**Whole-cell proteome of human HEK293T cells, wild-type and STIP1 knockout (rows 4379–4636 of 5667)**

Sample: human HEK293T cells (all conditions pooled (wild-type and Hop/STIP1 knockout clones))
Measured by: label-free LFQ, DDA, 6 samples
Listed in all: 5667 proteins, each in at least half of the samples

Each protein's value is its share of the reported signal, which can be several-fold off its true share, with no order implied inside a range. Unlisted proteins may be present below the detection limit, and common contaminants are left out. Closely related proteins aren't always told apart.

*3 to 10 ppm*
1-acylglycerol-3-phosphate O-acyltransferase ABHD5 (ABHD5) [Q8WTS1]
Isobutyryl-CoA dehydrogenase, mitochondrial (ACAD8) [Q9UKU7]
Acyl-CoA-binding domain-containing protein 6 (ACBD6) [Q9BR61]
Acetyl-coenzyme A synthetase 2-like, mitochondrial (ACSS1) [Q9NUB1]
Adenosine deaminase (ADA) [P00813]
Disintegrin and metalloproteinase domain-containing protein 17 (ADAM17) [P78536]
Zinc finger protein AEBP2 (AEBP2) [Q6ZN18]
DNA oxidative demethylase ALKBH2 (ALKBH2) [Q6NS38]
Anaphase-promoting complex subunit 2 (ANAPC2) [Q9UJX6]
Adenomatous polyposis coli protein (APC) [P25054]
Methylthioribulose-1-phosphate dehydratase (APIP) [Q96GX9]
Amyloid beta precursor like protein 2 (APLP2) [Q06481]
Rho GTPase-activating protein 5 (ARHGAP5) [Q13017]
Rho GTPase-activating protein 8 (ARHGAP8) [P85298]
ADP-ribosylation factor-like protein 2 (ARL2) [P36404]
Aryl hydrocarbon receptor nuclear translocator (ARNT) [P27540]
Arpin (ARPIN) [Q7Z6K5]
Arylsulfatase A (ARSA) [P15289]
Autophagy-related protein 16-1 (ATG16L1) [Q676U5]
B-cell receptor-associated protein 29 (BCAP29) [Q9UHQ4]
BCL11 transcription factor A (BCL11A) [Q9H165]
BEN domain-containing protein 3 (BEND3) [Q5T5X7]
BMP-2-inducible protein kinase (BMP2K) [Q9NSY1]
Biorientation of chromosomes in cell division protein 1 (BOD1) [Q96IK1]
BLOC-1-related complex subunit 5 (BORCS5) [Q969J3]
BRI3-binding protein (BRI3BP) [Q8WY22]
Mitotic checkpoint serine/threonine-protein kinase BUB1 (BUB1) [O43683]
Protein Njmu-R1 (C17orf75) [Q9HAS0]
C2 domain-containing protein 5 (C2CD5) [Q86YS7]
Capping protein, Arp2/3 and myosin-I linker protein 2 (CARMIL2) [Q6F5E8]
Caspase-6 (CASP6) [P55212]
Caspase-7 (CASP7) [P55210]
E3 ubiquitin-protein ligase Hakai (CBLL1) [Q75N03]
Coiled-coil and C2 domain-containing protein 1B (CC2D1B) [Q5T0F9]
Coiled-coil domain-containing protein 117 (CCDC117) [Q8IWD4]
Coiled-coil domain-containing protein 25 (CCDC25) [Q86WR0]
Girdin (CCDC88A) [Q3V6T2]
Vacuolar fusion protein CCZ1 homolog (CCZ1/CCZ1B) [P86791]
Cell division cycle protein 20 homolog (CDC20) [Q12834]
Cdc42 effector protein 4 (CDC42EP4) [Q9H3Q1]
Cyclin-dependent kinase 13 (CDK13) [Q14004]
Mitochondrial tRNA methylthiotransferase CDK5RAP1 (CDK5RAP1) [Q96SZ6]
CDKN2A-interacting protein (CDKN2AIP) [Q9NXV6]
CDKN2AIP N-terminal-like protein (CDKN2AIPNL) [Q96HQ2]
Centromere protein U (CENPU) [Q71F23]
Ceramide synthase 6 (CERS6) [Q6ZMG9]
Serine/threonine-protein kinase Chk1 (CHEK1) [O14757]
Inhibitor of nuclear factor kappa-B kinase subunit alpha (CHUK) [O15111]
Protein farnesyltransferase subunit beta (CHURC1-FNTB) [B4DL54]
Corepressor interacting with RBPJ 1 (CIR1) [Q86X95]
Cbp/p300-interacting transactivator 1 (CITED1) [Q99966]
CLK4-associating serine/arginine rich protein (CLASRP) [Q8N2M8]
Citramalyl-CoA lyase, mitochondrial (CLYBL) [Q8N0X4]
Metal transporter CNNM4 (CNNM4) [Q6P4Q7]
CCR4-NOT transcription complex subunit 7 (CNOT7) [Q9UIV1]
Conserved oligomeric Golgi complex subunit 1 (COG1) [Q8WTW3]
Collagen alpha-1(XVIII) chain (COL18A1) [P39060]
COMM domain-containing protein 3 (COMMD3) [Q9UBI1]
Catechol O-methyltransferase domain-containing protein 1 (COMTD1) [Q86VU5]
Heme A synthase COX15 (COX15) [Q7KZN9]
Cytochrome c oxidase assembly protein COX19 (COX19) [Q49B96]
Protein cereblon (CRBN) [Q96SW2]
DNA-directed RNA polymerase III subunit RPC9 (CRCP) [O75575]
Casein kinase I isoform gamma-3 (CSNK1G3) [Q9Y6M4]
Cullin-4A (CUL4A) [Q13619]
Cullin-7 (CUL7) [Q14999]
m7GpppN-mRNA hydrolase (DCP2) [Q8IU60]
DET1- and DDB1-associated protein 1 (DDA1) [Q9BW61]
DNA damage-binding protein 2 (DDB2) [Q92466]
Deubiquitinase DESI2 (DESI2) [Q9BSY9]
2-(3-amino-3-carboxypropyl)histidine synthase subunit 1 (DPH1) [Q9BZG8]
Decapping and exoribonuclease protein (DXO) [O77932]
EF-hand domain-containing protein D1 (EFHD1) [Q9BUP0]
Peroxisomal bifunctional enzyme (EHHADH) [Q08426]
Etoposide-induced protein 2.4 homolog (EI24) [O14681]
Bis(5'-adenosyl)-triphosphatase ENPP4 (ENPP4) [Q9Y6X5]
General transcription and DNA repair factor IIH helicase/translocase subunit XPB (ERCC3) [P19447]
Endoplasmic reticulum-Golgi intermediate compartment protein 2 (ERGIC2) [Q96RQ1]
Espin-like protein (ESPNL) [Q6ZVH7]
Exocyst complex component 6 (EXOC6) [Q8TAG9]
Exocyst complex component 6B (EXOC6B) [Q9Y2D4]
Fas apoptotic inhibitory molecule 1 (FAIM) [Q9NVQ4]
Protein FAM32A (FAM32A) [Q9Y421]
Protein FAM76B (FAM76B) [Q5HYJ3]
Probable fibrosin-1 (FBRS) [Q9HAH7]
F-box only protein 30 (FBXO30) [Q8TB52]
F-box only protein 7 (FBXO7) [Q9Y3I1]
F-box/WD repeat-containing protein 11 (FBXW11) [Q9UKB1]
Forkhead box protein P4 (FOXP4) [Q8IVH2]
tRNA (cytidine(32)/guanosine(34)-2'-O)-methyltransferase (FTSJ1) [Q9UET6]
Tissue alpha-L-fucosidase (FUCA1) [P04066]
Plasma alpha-L-fucosidase (FUCA2) [Q9BTY2]
Neuromodulin (GAP43) [P17677]
ADP-ribosylation factor-binding protein GGA3 (GGA3) [Q9NZ52]
Geranylgeranyl pyrophosphate synthase (GGPS1) [O95749]
Glutathione hydrolase 7 (GGT7) [Q9UJ14]
Gap junction alpha-1 protein (GJA1) [P17302]
Glycosyltransferase 8 domain-containing protein 1 (GLT8D1) [Q68CQ7]
Guanine nucleotide-binding protein subunit beta-like protein 1 (GNB1L) [Q9BYB4]
GPALPP motifs-containing protein 1 (GPALPP1) [Q8IXQ4]
G-protein coupled receptor-associated sorting protein 2 (GPRASP2) [Q96D09]
GrpE protein homolog 2, mitochondrial (GRPEL2) [Q8TAA5]
Glutathione S-transferase C-terminal domain-containing protein (GSTCD) [Q8NEC7]
General transcription factor IIH subunit 4 (GTF2H4) [Q92759]
HAUS augmin-like complex subunit 7 (HAUS7) [Q99871]
HEAT repeat-containing protein 5B (HEATR5B) [Q9P2D3]
Homeobox protein Hox-A10 (HOXA10) [P31260]
Iron-sulfur cluster co-chaperone protein HscB (HSCB) [Q8IWL3]
Immunoglobulin superfamily member 8 (IGSF8) [Q969P0]
Inhibitor of nuclear factor kappa-B kinase subunit beta (IKBKB) [O14920]
Integrator complex subunit 6-like (INTS6L) [Q5JSJ4]
Integrin alpha-V (ITGAV) [P06756]
Kelch-like ECH-associated protein 1 (KEAP1) [Q14145]
Kinesin-like protein KIF15 (KIF15) [Q9NS87]
Kinesin-like protein KIF3A (KIF3A) [Q9Y496]
Kelch domain-containing protein 4 (KLHDC4) [Q8TBB5]
Serine beta-lactamase-like protein LACTB, mitochondrial (LACTB) [P83111]
LanC-like protein 2 (LANCL2) [Q9NS86]
Leukocyte receptor cluster member 9 (LENG9) [Q96B70]
Galectin-3 (LGALS3) [P17931]
Lon protease homolog 2, peroxisomal (LONP2) [Q86WA8]
DISP complex protein LRCH3 (LRCH3) [Q96II8]
Low-density lipoprotein receptor-related protein 4 (LRP4) [O75096]
E3 ubiquitin-protein ligase LRSAM1 (LRSAM1) [Q6UWE0]
Membrane-associated guanylate kinase, WW and PDZ domain-containing protein 3 (MAGI3) [Q5TCQ9]
Mastermind-like protein 1 (MAML1) [Q92585]
MAP7 domain-containing protein 2 (MAP7D2) [Q96T17]
Microtubule-associated protein 9 (MAP9) [Q49MG5]
MAP kinase-activated protein kinase 2 (MAPKAPK2) [P49137]
Serine/threonine-protein kinase greatwall (MASTL) [Q96GX5]
Methyl-CpG-binding domain protein 2 (MBD2) [Q9UBB5]
Multiple coagulation factor deficiency protein 2 (MCFD2) [Q8NI22]
NADP-dependent malic enzyme (ME1) [P48163]
Mediator of RNA polymerase II transcription subunit 12 (MED12) [Q93074]
Mediator of RNA polymerase II transcription subunit 16 (MED16) [Q9Y2X0]
Mediator of RNA polymerase II transcription subunit 19 (MED19) [A0JLT2]
12S rRNA N(4)-cytidine methyltransferase METTL15 (METTL15/METTL15P1) [A6NJ78]
Microsomal glutathione S-transferase 1 (MGST1) [P10620]
Protein MIS12 homolog (MIS12) [Q9H081]
Muskelin (MKLN1) [Q9UL63]
Molybdopterin synthase catalytic subunit (MOCS2) [O96007]
Adenylyltransferase and sulfurtransferase MOCS3 (MOCS3) [O95396]
Large ribosomal subunit protein bL35m (MRPL35) [Q9NZE8]
Magnesium transporter MRS2 homolog, mitochondrial (MRS2) [Q9HD23]
Myocardin-related transcription factor B (MRTFB) [Q9ULH7]
Probable N-acetyltransferase 14 (NAT14) [Q8WUY8]
Nestin (NES) [P48681]
NF-kappa-B inhibitor beta (NFKBIB) [Q15653]
Protein NPAT (NPAT) [Q14207]
5'-nucleotidase domain-containing protein 3 (NT5DC3) [Q86UY8]
Nucleotide triphosphate diphosphatase NUDT15 (NUDT15) [Q9NV35]
Kinetochore protein Nuf2 (NUF2) [Q9BZD4]
Dehydrodolichyl diphosphate synthase complex subunit NUS1 (NUS1) [Q96E22]
NTF2-related export protein 1 (NXT1) [Q9UKK6]
Metalloendopeptidase OMA1, mitochondrial (OMA1) [Q96E52]
Oxysterol-binding protein-related protein 1 (OSBPL1A) [Q9BXW6]
Oxysterol-binding protein-related protein 6 (OSBPL6) [Q9BZF3]
OTU domain-containing protein 5 (OTUD5) [Q96G74]
Ubiquitin thioesterase otulin (OTULIN) [Q96BN8]
Phosphofurin acidic cluster sorting protein 1 (PACS1) [Q6VY07]
Partitioning defective 6 homolog beta (PARD6B) [Q9BYG5]
Poly [ADP-ribose] polymerase 2 (PARP2) [Q9UGN5]
Paired box protein Pax-6 (PAX6) [P26367]
Phosducin-like protein (PDCL) [Q13371]
Myomegalin (PDE4DIP) [Q5VU43]
[Pyruvate dehydrogenase (acetyl-transferring)] kinase isozyme 1, mitochondrial (PDK1) [Q15118]
PDZ and LIM domain protein 3 (PDLIM3) [Q53GG5]
3-phosphoinositide-dependent protein kinase 1 (PDPK1) [O15530]
Pyruvate dehydrogenase phosphatase regulatory subunit, mitochondrial (PDPR) [Q8NCN5]
PHD finger protein 21A (PHF21A) [Q96BD5]
Phosphorylase b kinase regulatory subunit alpha, skeletal muscle isoform (PHKA1) [P46020]
Phosphorylase b kinase regulatory subunit beta (PHKB) [Q93100]
GPI ethanolamine phosphate transferase 3, catalytic subunit (PIGO) [Q8TEQ8]
Phosphatidylinositol 3-kinase regulatory subunit alpha (PIK3R1) [P27986]
Phosphatidylinositol 5-phosphate 4-kinase type-2 alpha (PIP4K2A) [P48426]
Cytosolic phospholipase A2 (PLA2G4A) [P47712]
DNA polymerase theta (POLQ) [O75417]
DNA-directed RNA polymerases I, II, and III subunit RPABC5 (POLR2L) [P62875]
DNA-directed RNA polymerase III subunit RPC6 (POLR3F) [Q9H1D9]
Inositol hexakisphosphate and diphosphoinositol-pentakisphosphate kinase 2 (PPIP5K2) [O43314]
Serine/threonine-protein phosphatase 2A 56 kDa regulatory subunit epsilon isoform (PPP2R5E) [Q16537]
Serine/threonine-protein phosphatase 6 regulatory subunit 2 (PPP6R2) [O75170]
Lysosomal thioesterase PPT2 (PPT2) [A0A0G2JH76]
5'-AMP-activated protein kinase subunit beta-1 (PRKAB1) [Q9Y478]
Serine/threonine-protein kinase D2 (PRKD2) [Q9BZL6]
Pre-mRNA-processing factor 39 (PRPF39) [Q86UA1]
Queuosine 5'-phosphate N-glycosylase/hydrolase (QNG1) [Q5T6V5]
Ras-related protein Rab-3D (RAB3D) [O95716]
Prenylated Rab acceptor protein 1 (RABAC1) [Q9UI14]
RNA guanine-N7 methyltransferase activating subunit (RAMAC) [Q9BTL3]
Ran-binding protein 6 (RANBP6) [O60518]
Rap guanine nucleotide exchange factor 6 (RAPGEF6) [Q8TEU7]
RING finger and CHY zinc finger domain-containing protein 1 (RCHY1) [Q96PM5]
Refilin-B (RFLNB) [Q8N5W9]
Receptor-interacting serine/threonine-protein kinase 1 (RIPK1) [Q13546]
Zinc finger protein Rlf (RLF) [Q13129]
Protein XRP2 (RP2) [O75695]
RPA-interacting protein (RPAIN) [Q86UA6]
Ribonuclease P protein subunit p38 (RPP38) [P78345]
Ras-related GTP-binding protein A (RRAGA/RRAGB) [Q7L523]
DNA-binding protein SATB2 (SATB2) [Q9UPW6]
Succinate dehydrogenase cytochrome b560 subunit, mitochondrial (SDHC) [Q99643]
Sideroflexin-2 (SFXN2) [Q96NB2]
SH3 domain-binding protein 4 (SH3BP4) [Q9P0V3]
Suppressor of IKBKE 1 (SIKE1) [Q9BRV8]
NAD-dependent protein deacylase sirtuin-5, mitochondrial (SIRT5) [Q9NXA8]
Excitatory amino acid transporter 1 (SLC1A3) [P43003]
Proton-coupled zinc antiporter SLC30A1 (SLC30A1) [Q9Y6M5]
Sorting nexin-7 (SNX7) [Q9UNH6]
Steroid receptor RNA activator 1 (SRA1) [Q9HD15]
Proto-oncogene tyrosine-protein kinase Src (SRC) [P12931]
Serine racemase (SRR) [Q9GZT4]
Transcriptional adapter 1 (TADA1) [Q96BN2]
Transcription initiation factor TFIID subunit 5 (TAF5) [Q15542]
TAF5-like RNA polymerase II p300/CBP-associated factor-associated factor 65 kDa subunit 5L (TAF5L) [O75529]
Transcription initiation factor TFIID subunit 9 (TAF9) [Q16594]
Transmembrane anterior posterior transformation protein 1 homolog (TAPT1) [Q6NXT6]
tRNA (guanosine(18)-2'-O)-methyltransferase TARBP1 (TARBP1) [Q13395]
Transcription factor AP-4 (TFAP4) [Q01664]
Probable tRNA(His) guanylyltransferase (THG1L) [Q9NWX6]
Serine/threonine-protein kinase tousled-like 2 (TLK2) [Q86UE8]
Transmembrane protein 115 (TMEM115) [Q12893]
Transmembrane protein 41A (TMEM41A) [Q96HV5]
Trimethyllysine dioxygenase, mitochondrial (TMLHE) [Q9NVH6]
Tropomodulin-1 (TMOD1) [P28289]
Tonsoku-like protein (TONSL) [Q96HA7]
DNA topoisomerase 3-beta-1 (TOP3B) [O95985]
Tripartite motif-containing protein 26 (TRIM26) [Q12899]
Zinc finger protein RFP (TRIM27) [P14373]
Mitochondrial tRNA-specific 2-thiouridylase 1 (TRMU) [O75648]
CCA tRNA nucleotidyltransferase 1, mitochondrial (TRNT1) [Q96Q11]
tRNA-splicing endonuclease subunit Sen34 (TSEN34) [Q9BSV6]
Tetratricopeptide repeat protein 9C (TTC9C) [Q8N5M4]
Uveal autoantigen with coiled-coil domains and ankyrin repeats (UACA) [Q9BZF9]
Ubiquitin-conjugating enzyme E2 J1 (UBE2J1) [Q9Y385]
E3 ubiquitin-protein ligase UBR2 (UBR2) [Q8IWV8]
Ubiquitin carboxyl-terminal hydrolase 8 (USP8) [P40818]
Vacuolar protein sorting-associated protein 11 homolog (VPS11) [Q9H270]
Intermembrane lipid transfer protein VPS13A (VPS13A) [Q96RL7]
Vacuolar protein sorting-associated protein 26C (VPS26C) [O14972]
Vacuolar protein-sorting-associated protein 36 (VPS36) [Q86VN1]
Vacuolar protein sorting-associated protein 37B (VPS37B) [Q9H9H4]
Vesicle transport through interaction with t-SNAREs homolog 1B (VTI1B) [Q9UEU0]
tRNA (guanine-N(7)-)-methyltransferase non-catalytic subunit WDR4 (WDR4) [P57081]
Protein wntless homolog (WLS) [Q5T9L3]
E3 ubiquitin-protein ligase XIAP (XIAP) [P98170]
Protein YIPF5 (YIPF5) [Q969M3]
Protein YIPF6 (YIPF6) [Q96EC8]
Zinc finger and BTB domain-containing protein 11 (ZBTB11) [O95625]
Zinc finger and BTB domain-containing protein 2 (ZBTB2) [Q8N680]
Zinc finger CCCH domain-containing protein 8 (ZC3H8) [Q8N5P1]
DBF4-type zinc finger-containing protein 2 (ZDBF2) [Q9HCK1]
Palmitoyltransferase ZDHHC5 (ZDHHC5) [Q9C0B5]
Zinc fingers and homeoboxes protein 3 (ZHX3) [Q9H4I2]
Zinc finger protein with KRAB and SCAN domains 1 (ZKSCAN1) [P17029]
Zinc finger protein 460 (ZNF460) [Q14592]
Zinc finger HIT domain-containing protein 3 (ZNHIT3) [Q15649]
Zinc finger and SCAN domain-containing protein 12 (ZSCAN12) [O43309]